## Qrsl1 (Glutamyl-tRNA(Gln) amidotransferase subunit A, mitochondrial) in Rattus norvegicus [Q5FWT5]

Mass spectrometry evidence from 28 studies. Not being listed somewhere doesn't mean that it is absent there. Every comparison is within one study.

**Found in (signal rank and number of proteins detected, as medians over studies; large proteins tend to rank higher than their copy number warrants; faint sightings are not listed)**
• heart ventricle; rank 960 of 2100 (1 study)
• submandibular gland; rank 1500 of 4700 (1 study)
• left ventricle; rank 1900 of 5400 (1 study)
• heart; rank 2100 of 4400 (7 studies, 1200 to 2900)
• right ventricle; rank 2300 of 5300 (1 study)
• heart left ventricle; rank 1900 of 3300 (4 studies, 1200 to 2100)
• lateral septum; rank 2200 of 3800 (1 study)
• left atrium; rank 2800 of 5600 (1 study)
• atrial cardiomyocytes; rank 2400 of 4400 (1 study)
• right atrium; rank 2800 of 5700 (1 study)
• spinal cord; rank 3200 of 6000 (2 studies, 3100 to 3200)
• cardiomyocytes; rank 3100 of 5500 (1 study)
• hippocampus; rank 3500 of 6700 (2 studies, 2800 to 4100)
• cerebellum molecular layer; rank 3200 of 5100 (1 study)
• primitive heart tube; rank 3900 of 7100 (1 study)
• neurointermediate lobe of pituitary; rank 4300 of 7800 (1 study)
• frontal cortex; rank 4100 of 6700 (1 study)
• testis; rank 3800 of 5600 (1 study)
• INS-1E cells; rank 6400 of 10000 (1 study)

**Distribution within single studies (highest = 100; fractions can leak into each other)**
• left ventricle 100, right ventricle 57, left atrium 43, right atrium 40

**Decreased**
• Tbx18 transduction vs GFP transduction — neonatal rat ventricular myocytes in culture — 1.4-fold (n=5)

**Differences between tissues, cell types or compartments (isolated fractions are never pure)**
• membrane fraction vs total lysate — Rattus norvegicus INS-1E cells — 1.6-fold higher (n=3)
• left atrium vs left ventricle — heart tissue of rats — 2.2-fold lower (n=3)